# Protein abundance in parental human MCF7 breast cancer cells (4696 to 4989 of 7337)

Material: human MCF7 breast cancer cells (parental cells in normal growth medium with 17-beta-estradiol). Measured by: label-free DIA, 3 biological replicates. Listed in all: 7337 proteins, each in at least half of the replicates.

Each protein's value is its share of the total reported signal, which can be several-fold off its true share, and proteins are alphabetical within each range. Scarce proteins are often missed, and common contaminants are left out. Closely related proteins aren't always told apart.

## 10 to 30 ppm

| gene | accession | protein name |
| --- | --- | --- |
| AAK1 | Q2M2I8 | AP2-associated protein kinase 1 |
| ACAD8 | Q9UKU7 | Isobutyryl-CoA dehydrogenase, mitochondrial |
| ACTR6 | Q9GZN1 | Actin-related protein 6 |
| ACTR8 | Q9H981 | Actin-related protein 8 |
| AGAP3 | Q96P47 | Arf-GAP with GTPase, ANK repeat and PH domain-containing protein 3 |
| AIDA | Q96BJ3 | Axin interactor, dorsalization-associated protein |
| ALG11 | Q2TAA5 | GDP-Man:Man(3)GlcNAc(2)-PP-Dol alpha-1,2-mannosyltransferase |
| ALG12 | Q9BV10 | Dol-P-Man:Man(7)GlcNAc(2)-PP-Dol alpha-1,6-mannosyltransferase |
| ALG6 | Q9Y672 | Dolichyl pyrophosphate Man9GlcNAc2 alpha-1,3-glucosyltransferase |
| ALG9 | Q9H6U8 | Alpha-1,2-mannosyltransferase ALG9 |
| ALKBH2 | Q6NS38 | DNA oxidative demethylase ALKBH2 |
| ANKLE2 | Q86XL3 | Ankyrin repeat and LEM domain-containing protein 2 |
| ANKS1A | Q92625 | Ankyrin repeat and SAM domain-containing protein 1A |
| AP1G2 | O75843 | AP-1 complex subunit gamma-like 2 |
| AP4B1 | Q9Y6B7 | AP-4 complex subunit beta-1 |
| AP4E1 | Q9UPM8 | AP-4 complex subunit epsilon-1 |
| AP4M1 | O00189 | AP-4 complex subunit mu-1 |
| AP4S1 | Q9Y587 | AP-4 complex subunit sigma-1 |
| ARHGAP12 | Q8IWW6 | Rho GTPase-activating protein 12 |
| ARHGAP18 | Q8N392 | Rho GTPase-activating protein 18 |
| ARHGAP5 | Q13017 | Rho GTPase-activating protein 5 |
| ARHGAP8 | P85298 | Rho GTPase-activating protein 8 |
| ARHGEF10 | O15013 | Rho guanine nucleotide exchange factor 10 |
| ARL6 | Q9H0F7 | ADP-ribosylation factor-like protein 6 |
| ASF1B | Q9NVP2 | Histone chaperone ASF1B |
| ATAD2B | Q9ULI0 | ATPase family AAA domain-containing protein 2B |
| ATP9A | O75110 | Probable phospholipid-transporting ATPase IIA |
| BAK1 | Q16611 | Bcl-2 homologous antagonist/killer |
| BCL7C | Q8WUZ0 | B-cell CLL/lymphoma 7 protein family member C |
| BECN1 | Q14457 | Beclin-1 |
| BOD1L1 | Q8NFC6 | Biorientation of chromosomes in cell division protein 1-like 1 |
| BRAP | Q7Z569 | BRCA1-associated protein |
| BRD1 | O95696 | Bromodomain-containing protein 1 |
| BSDC1 | Q9NW68 | BSD domain-containing protein 1 |
| C3orf38 | Q5JPI3 | Uncharacterized protein C3orf38 |
| C6orf89 | Q6UWU4 | Bombesin receptor-activated protein C6orf89 |
| CCDC90B | Q9GZT6 | Coiled-coil domain-containing protein 90B, mitochondrial |
| CCNT1 | O60563 | Cyclin-T1 |
| CD44 | P16070 | CD44 antigen |
| CDC42EP1 | Q00587 | Cdc42 effector protein 1 |
| CEP170B | Q9Y4F5 | Centrosomal protein of 170 kDa protein B |
| CEP85 | Q6P2H3 | Centrosomal protein of 85 kDa |
| CHCHD6 | Q9BRQ6 | MICOS complex subunit MIC25 |
| CHEK1 | O14757 | Serine/threonine-protein kinase Chk1 |
| CHMP7 | Q8WUX9 | Charged multivesicular body protein 7 |
| CHTF8 | P0CG13 | Chromosome transmission fidelity protein 8 homolog |
| CNOT4 | O95628 | CCR4-NOT transcription complex subunit 4 |
| CNOT8 | Q9UFF9 | CCR4-NOT transcription complex subunit 8 |
| COA6 | Q5JTJ3 | Cytochrome c oxidase assembly factor 6 homolog |
| CRADD | P78560 | Death domain-containing protein CRADD |
| CSNK1G1 | Q9HCP0 | Casein kinase I isoform gamma-1 |
| CTIF | O43310 | CBP80/20-dependent translation initiation factor |
| CTSL | P07711 | Procathepsin L |
| CXXC1 | Q9P0U4 | CXXC-type zinc finger protein 1 |
| DDX19B | Q9UMR2 | ATP-dependent RNA helicase DDX19B |
| DHRS1 | Q96LJ7 | Dehydrogenase/reductase SDR family member 1 |
| DIS3L2 | Q8IYB7 | DIS3-like exonuclease 2 |
| DNAJB14 | Q8TBM8 | DnaJ homolog subfamily B member 14 |
| DNLZ | Q5SXM8 | DNL-type zinc finger protein |
| DOP1B | Q9Y3R5 | Protein DOP1B |
| DSN1 | Q9H410 | Kinetochore-associated protein DSN1 homolog |
| DTNA | Q9Y4J8 | Dystrobrevin alpha |
| DUSP11 | O75319 | RNA/RNP complex-1-interacting phosphatase |
| EHBP1 | Q8NDI1 | EH domain-binding protein 1 |
| EP300 | Q09472 | Histone acetyltransferase p300 |
| ERCC4 | Q92889 | DNA repair endonuclease XPF |
| ERLEC1 | Q96DZ1 | Endoplasmic reticulum lectin 1 |
| EXOC6B | Q9Y2D4 | Exocyst complex component 6B |
| FAM234A | Q9H0X4 | Protein FAM234A |
| FAM8A1 | Q9UBU6 | Protein FAM8A1 |
| FAM98C | Q17RN3 | Protein FAM98C |
| FARP2 | O94887 | FERM, ARHGEF and pleckstrin domain-containing protein 2 |
| FBRS | Q9HAH7 | Probable fibrosin-1 |
| FBXO28 | Q9NVF7 | F-box only protein 28 |
| FBXO7 | Q9Y3I1 | F-box only protein 7 |
| FCSK | Q8N0W3 | L-fucose kinase |
| FLYWCH1 | Q4VC44 | FLYWCH-type zinc finger-containing protein 1 |
| FN3K | Q9H479 | Fructosamine-3-kinase |
| FNBP1 | Q96RU3 | Formin-binding protein 1 |
| GAL3ST2 | Q9H3Q3 | Galactose-3-O-sulfotransferase 2 |
| GALC | P54803 | Galactocerebrosidase |
| GBP2 | P32456 | Guanylate-binding protein 2 |
| GCHFR | P30047 | GTP cyclohydrolase 1 feedback regulatory protein |
| GDE1 | Q9NZC3 | Glycerophosphodiester phosphodiesterase 1 |
| GEMIN2 | O14893 | Gem-associated protein 2 |
| GLCE | O94923 | D-glucuronyl C5-epimerase |
| GOLGA1 | Q92805 | Golgin subfamily A member 1 |
| GOLGA7 | Q7Z5G4 | Golgin subfamily A member 7 |
| GOLM1 | Q8NBJ4 | Golgi membrane protein 1 |
| GOLM2 | Q6P4E1 | Protein GOLM2 |
| GOLT1B | Q9Y3E0 | Vesicle transport protein GOT1B |
| GPATCH1 | Q9BRR8 | G patch domain-containing protein 1 |
| HACL1 | Q9UJ83 | 2-hydroxyacyl-CoA lyase 1 |
| HAUS1 | Q96CS2 | HAUS augmin-like complex subunit 1 |
| HEMK2 | Q9Y5N5 | Methyltransferase HEMK2 |
| HGFAC | Q04756 | Hepatocyte growth factor activator serine protease |
| HOOK2 | Q96ED9 | Protein Hook homolog 2 |
| HOOK3 | Q86VS8 | Protein Hook homolog 3 |
| HPF1 | Q9NWY4 | Histone PARylation factor 1 |
| HPS3 | Q969F9 | BLOC-2 complex member HPS3 |
| HSP90AB3P | Q58FF7 | Putative heat shock protein HSP 90-beta-3 |
| IFRD2 | Q12894 | Interferon-related developmental regulator 2 |
| INPP5B | P32019 | Type II inositol 1,4,5-trisphosphate 5-phosphatase |
| ITGB5 | P18084 | Integrin beta-5 |
| ITM2B | Q9Y287 | Integral membrane protein 2B |
| KCTD9 | Q7L273 | BTB/POZ domain-containing protein KCTD9 |
| KDM1B | Q8NB78 | Lysine-specific histone demethylase 2 |
| KIF15 | Q9NS87 | Kinesin-like protein KIF15 |
| KIF1B | O60333 | Kinesin-like protein KIF1B |
| KIF3A | Q9Y496 | Kinesin-like protein KIF3A |
| KIF3B | O15066 | Kinesin-like protein KIF3B |
| KLC3 | Q6P597 | Kinesin light chain 3 |
| KLHL11 | Q9NVR0 | Kelch-like protein 11 |
| KMT2A | Q03164 | Histone-lysine N-methyltransferase 2A |
| KMT2C | Q8NEZ4 | Histone-lysine N-methyltransferase 2C |
| LACTB | P83111 | Serine beta-lactamase-like protein LACTB, mitochondrial |
| LIMD1 | Q9UGP4 | LIM domain-containing protein 1 |
| LPCAT3 | Q6P1A2 | Lysophospholipid acyltransferase 5 |
| LZTFL1 | Q9NQ48 | Leucine zipper transcription factor-like protein 1 |
| MAP3K4 | Q9Y6R4 | Mitogen-activated protein kinase kinase kinase 4 |
| MAPK12 | P53778 | Mitogen-activated protein kinase 12 |
| MARVELD2 | Q8N4S9 | MARVEL domain-containing protein 2 |
| MARVELD3 | Q96A59 | MARVEL domain-containing protein 3 |
| MBD4 | O95243 | Methyl-CpG-binding domain protein 4 |
| MCL1 | Q07820 | Induced myeloid leukemia cell differentiation protein Mcl-1 |
| MCRS1 | Q96EZ8 | Microspherule protein 1 |
| MCUR1 | Q96AQ8 | Mitochondrial calcium uniporter regulator 1 |
| MECP2 | P51608 | Methyl-CpG-binding protein 2 |
| MED30 | Q96HR3 | Mediator of RNA polymerase II transcription subunit 30 |
| MED8 | Q96G25 | Mediator of RNA polymerase II transcription subunit 8 |
| MEN1 | O00255 | Menin |
| METTL14 | Q9HCE5 | N(6)-adenosine-methyltransferase non-catalytic subunit METTL14 |
| METTL17 | Q9H7H0 | Ribosome assembly protein METTL17, mitochondrial |
| MGAT5 | Q09328 | Alpha-1,6-mannosylglycoprotein 6-beta-N-acetylglucosaminyltransferase A |
| MICAL3 | Q7RTP6 | [F-actin]-monooxygenase MICAL3 |
| MIOS | Q9NXC5 | GATOR2 complex protein MIOS |
| MIS18A | Q9NYP9 | Protein Mis18-alpha |
| MLST8 | Q9BVC4 | Target of rapamycin complex subunit LST8 |
| MMACHC | Q9Y4U1 | Cyanocobalamin reductase / alkylcobalamin dealkylase |
| MMADHC | Q9H3L0 | Cobalamin trafficking protein CblD |
| MREG | Q8N565 | Melanoregulin |
| MROH1 | Q8NDA8 | Maestro heat-like repeat-containing protein family member 1 |
| MTARC2 | Q969Z3 | Mitochondrial amidoxime reducing component 2 |
| MTHFSD | Q2M296 | Methenyltetrahydrofolate synthase domain-containing protein |
| MTMR4 | Q9NYA4 | Phosphatidylinositol-3,5-bisphosphate 3-phosphatase MTMR4 |
| MYO5B | Q9ULV0 | Unconventional myosin-Vb |
| MZT1 | Q08AG7 | Mitotic-spindle organizing protein 1 |
| NAA40 | Q86UY6 | N-alpha-acetyltransferase 40 |
| NCKIPSD | Q9NZQ3 | NCK-interacting protein with SH3 domain |
| NECTIN4 | Q96NY8 | Nectin-4 |
| NEDD1 | Q8NHV4 | Protein NEDD1 |
| NFYA | P23511 | Nuclear transcription factor Y subunit alpha |
| NIT1 | Q86X76 | Deaminated glutathione amidase |
| NKTR | P30414 | NK-tumor recognition protein |
| NMNAT1 | Q9HAN9 | Nicotinamide/nicotinic acid mononucleotide adenylyltransferase 1 |
| NRDE2 | Q9H7Z3 | Nuclear exosome regulator NRDE2 |
| NSD3 | Q9BZ95 | Histone-lysine N-methyltransferase NSD3 |
| NSL1 | Q96IY1 | Kinetochore-associated protein NSL1 homolog |
| NSMCE4A | Q9NXX6 | Non-structural maintenance of chromosomes element 4 homolog A |
| NUB1 | Q9Y5A7 | NEDD8 ultimate buster 1 |
| NUDT15 | Q9NV35 | Nucleotide triphosphate diphosphatase NUDT15 |
| NUDT6 | P53370 | Nucleoside diphosphate-linked moiety X motif 6 |
| NUF2 | Q9BZD4 | Kinetochore protein Nuf2 |
| OIP5 | O43482 | Protein Mis18-beta |
| ORC1 | Q13415 | Origin recognition complex subunit 1 |
| OSBPL10 | Q9BXB5 | Oxysterol-binding protein-related protein 10 |
| OXNAD1 | Q96HP4 | Oxidoreductase NAD-binding domain-containing protein 1 |
| PARP14 | Q460N5 | Protein mono-ADP-ribosyltransferase PARP14 |
| PCIF1 | Q9H4Z3 | mRNA (2'-O-methyladenosine-N(6)-)-methyltransferase |
| PCNT | O95613 | Pericentrin |
| PDSS1 | Q5T2R2 | All trans-polyprenyl-diphosphate synthase PDSS1 |
| PGK2 | P07205 | Phosphoglycerate kinase 2 |
| PHKB | Q93100 | Phosphorylase b kinase regulatory subunit beta |
| PHKG2 | P15735 | Phosphorylase b kinase gamma catalytic chain, liver/testis isoform |
| PIK3C3 | Q8NEB9 | Phosphatidylinositol 3-kinase catalytic subunit type 3 |
| PIK3CB | P42338 | Phosphatidylinositol 4,5-bisphosphate 3-kinase catalytic subunit beta isoform |
| PIK3R1 | P27986 | Phosphatidylinositol 3-kinase regulatory subunit alpha |
| PLA2G15 | Q8NCC3 | Lysosomal phospholipase A and acyltransferase |
| PNKD | Q8N490 | Probable thioesterase PNKD |
| POGK | Q9P215 | Pogo transposable element with KRAB domain |
| PPOX | P50336 | Protoporphyrinogen oxidase |
| PPP1R9A | Q9ULJ8 | Neurabin-1 |
| PPP2R2D | Q66LE6 | Serine/threonine-protein phosphatase 2A 55 kDa regulatory subunit B delta isoform |
| PRTFDC1 | Q9NRG1 | Phosphoribosyltransferase domain-containing protein 1 |
| PTBP2 | Q9UKA9 | Polypyrimidine tract-binding protein 2 |
| PTPN9 | P43378 | Tyrosine-protein phosphatase non-receptor type 9 |
| PTPRK | Q15262 | Receptor-type tyrosine-protein phosphatase kappa |
| Q6ZSR9 | Q6ZSR9 | Uncharacterized protein FLJ45252 |
| RAB29 | O14966 | Ras-related protein Rab-7L1 |
| RAB33B | Q9H082 | Ras-related protein Rab-33B |
| RAD51AP1 | Q96B01 | RAD51-associated protein 1 |
| RARS2 | Q5T160 | Probable arginine--tRNA ligase, mitochondrial |
| RBBP8 | Q99708 | DNA endonuclease RBBP8 |
| RBKS | Q9H477 | Ribokinase |
| RBMXL1 | Q96E39 | RNA binding motif protein, X-linked-like-1 |
| RBSN | Q9H1K0 | Rabenosyn-5 |
| RECQL5 | O94762 | ATP-dependent DNA helicase Q5 |
| REEP3 | Q6NUK4 | Receptor expression-enhancing protein 3 |
| RELCH | Q9P260 | RAB11-binding protein RELCH |
| RETSAT | Q6NUM9 | All-trans-retinol 13,14-reductase |
| RFT1 | Q96AA3 | Man(5)GlcNAc(2)-PP-dolichol translocation protein RFT1 |
| RGL2 | O15211 | Ral guanine nucleotide dissociation stimulator-like 2 |
| RILPL1 | Q5EBL4 | RILP-like protein 1 |
| RIOK1 | Q9BRS2 | Serine/threonine-protein kinase RIO1 |
| RMND5A | Q9H871 | E3 ubiquitin-protein transferase RMND5A |
| RNF13 | O43567 | E3 ubiquitin-protein ligase RNF13 |
| RNF223 | E7ERA6 | RING finger protein 223 |
| RPS6KA4 | O75676 | Ribosomal protein S6 kinase alpha-4 |
| RPUSD2 | Q8IZ73 | Pseudouridylate synthase RPUSD2 |
| RPUSD3 | Q6P087 | Mitochondrial mRNA pseudouridine synthase RPUSD3 |
| RRAGC | Q9HB90 | Ras-related GTP-binding protein C |
| RREB1 | Q92766 | Ras-responsive element-binding protein 1 |
| RTN4IP1 | Q8WWV3 | NAD(P)H oxidoreductase RTN4IP1, mitochondrial |
| RUFY2 | Q8WXA3 | RUN and FYVE domain-containing protein 2 |
| SCFD2 | Q8WU76 | Sec1 family domain-containing protein 2 |
| SCO2 | O43819 | Protein SCO2 homolog, mitochondrial |
| SELENOO | Q9BVL4 | Protein adenylyltransferase SelO, mitochondrial |
| SEPTIN10 | Q9P0V9 | Septin-10 |
| SETD1A | O15047 | Histone-lysine N-methyltransferase SETD1A |
| SFT2D3 | Q587I9 | Vesicle transport protein SFT2C |
| SH3PXD2B | A1X283 | SH3 and PX domain-containing protein 2B |
| SKA1 | Q96BD8 | SKA complex subunit 1 |
| SKA3 | Q8IX90 | Spindle and kinetochore-associated protein 3 |
| SLC30A7 | Q8NEW0 | Zinc transporter 7 |
| SLC39A10 | Q9ULF5 | Zinc transporter ZIP10 |
| SLMAP | Q14BN4 | Sarcolemmal membrane-associated protein |
| SMCR8 | Q8TEV9 | Guanine nucleotide exchange protein SMCR8 |
| SMG1 | Q96Q15 | Serine/threonine-protein kinase SMG1 |
| SNX30 | Q5VWJ9 | Sorting nexin-30 |
| SPAST | Q9UBP0 | Spastin |
| SPECC1L | Q69YQ0 | Cytospin-A |
| SPHK1 | Q9NYA1 | Sphingosine kinase 1 |
| SREBF1 | P36956 | Sterol regulatory element-binding protein 1 |
| SRR | Q9GZT4 | Serine racemase |
| ST13 | P50502 | Hsc70-interacting protein |
| STEAP3 | Q658P3 | Metalloreductase STEAP3 |
| STK11IP | Q8N1F8 | Serine/threonine-protein kinase 11-interacting protein |
| STK25 | O00506 | Serine/threonine-protein kinase 25 |
| STRADA | Q7RTN6 | STE20-related kinase adapter protein alpha |
| STX10 | O60499 | Syntaxin-10 |
| SYVN1 | Q86TM6 | E3 ubiquitin-protein ligase synoviolin |
| TAF12 | Q16514 | Transcription initiation factor TFIID subunit 12 |
| TAF2 | Q6P1X5 | Transcription initiation factor TFIID subunit 2 |
| TATDN2 | Q93075 | 3'-5' RNA nuclease TATDN2 |
| TBC1D10B | Q4KMP7 | TBC1 domain family member 10B |
| TBL1X | O60907 | F-box-like/WD repeat-containing protein TBL1X |
| TCTN3 | Q6NUS6 | Tectonic-3 |
| TDP2 | O95551 | Tyrosyl-DNA phosphodiesterase 2 |
| TEX2 | Q8IWB9 | Testis-expressed protein 2 |
| THADA | Q6YHU6 | tRNA (32-2'-O)-methyltransferase regulator THADA |
| THTPA | Q9BU02 | Thiamine-triphosphatase |
| TIMM10B | Q9Y5J6 | Mitochondrial import inner membrane translocase subunit Tim10 B |
| TIMM29 | Q9BSF4 | Mitochondrial import inner membrane translocase subunit Tim29 |
| TLK1 | Q9UKI8 | Serine/threonine-protein kinase tousled-like 1 |
| TMEM50A | O95807 | Transmembrane protein 50A |
| TMEM87B | Q96K49 | Transmembrane protein 87B |
| TNIP1 | Q15025 | TNFAIP3-interacting protein 1 |
| TOPBP1 | Q92547 | DNA topoisomerase 2-binding protein 1 |
| TOR1B | O14657 | Torsin-1B |
| TP53I11 | O14683 | Tumor protein p53-inducible protein 11 |
| TPRN | Q4KMQ1 | Taperin |
| TRAPPC10 | P48553 | Trafficking protein particle complex subunit 10 |
| TRAPPC12 | Q8WVT3 | Trafficking protein particle complex subunit 12 |
| TRIM27 | P14373 | Zinc finger protein RFP |
| TRIO | O75962 | Triple functional domain protein |
| TRMU | O75648 | Mitochondrial tRNA-specific 2-thiouridylase 1 |
| TSEN15 | Q8WW01 | tRNA-splicing endonuclease subunit Sen15 |
| TSPAN6 | O43657 | Tetraspanin-6 |
| TTC33 | Q6PID6 | Tetratricopeptide repeat protein 33 |
| TUT1 | Q9H6E5 | Speckle targeted PIP5K1A-regulated poly(A) polymerase |
| UBE2J1 | Q9Y385 | Ubiquitin-conjugating enzyme E2 J1 |
| UBE2L6 | O14933 | Ubiquitin/ISG15-conjugating enzyme E2 L6 |
| UBR1 | Q8IWV7 | E3 ubiquitin-protein ligase UBR1 |
| UBR3 | Q6ZT12 | E3 ubiquitin-protein ligase UBR3 |
| UIMC1 | Q96RL1 | BRCA1-A complex subunit RAP80 |
| USF1 | P22415 | Upstream stimulatory factor 1 |
| USP28 | Q96RU2 | Ubiquitin carboxyl-terminal hydrolase 28 |
| USP4 | Q13107 | Ubiquitin carboxyl-terminal hydrolase 4 |
| VTI1A | Q96AJ9 | Vesicle transport through interaction with t-SNAREs homolog 1A |
| WDR20 | Q8TBZ3 | WD repeat-containing protein 20 |
| WDR76 | Q9H967 | WD repeat-containing protein 76 |
| WWOX | Q9NZC7 | WW domain-containing oxidoreductase |
| XIAP | P98170 | E3 ubiquitin-protein ligase XIAP |
| XRCC3 | O43542 | DNA repair protein XRCC3 |
| XXYLT1 | Q8NBI6 | Xyloside xylosyltransferase 1 |
| YIPF2 | Q9BWQ6 | Protein YIPF2 |
| YIPF5 | Q969M3 | Protein YIPF5 |
| ZBTB2 | Q8N680 | Zinc finger and BTB domain-containing protein 2 |
| ZFP91 | Q96JP5 | E3 ubiquitin-protein ligase ZFP91 |
| ZHX1 | Q9UKY1 | Zinc fingers and homeoboxes protein 1 |
| ZKSCAN1 | P17029 | Zinc finger protein with KRAB and SCAN domains 1 |
| ZNF148 | Q9UQR1 | Zinc finger protein 148 |
| ZNF629 | Q9UEG4 | Zinc finger protein 629 |
| ZXDA/ZXDB | P98168 | Zinc finger X-linked protein ZXDA |